Uncharacterized protein (FTN_0044) in Francisella tularensis

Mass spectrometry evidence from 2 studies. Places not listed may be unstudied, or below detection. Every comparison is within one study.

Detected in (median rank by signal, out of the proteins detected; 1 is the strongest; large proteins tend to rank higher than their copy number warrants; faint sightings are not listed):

* cultured cells  no. 180 of 1300 (1 study)

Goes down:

* membrane-enriched fraction of Francisella tularensis subsp. novicida U112 cultures; lpxD1 null mutant vs wild type, both at 18 °C: 3.8x (n=3)
* membrane-enriched fraction of Francisella tularensis subsp. novicida U112 cultures; lpxD1 null mutant vs wild type, both at 21 °C: 4.3x (n=3)
* membrane-enriched fraction of Francisella tularensis subsp. novicida U112 cultures; lpxD1 null mutant vs wild type, both at 25 °C: 5.5x (n=3)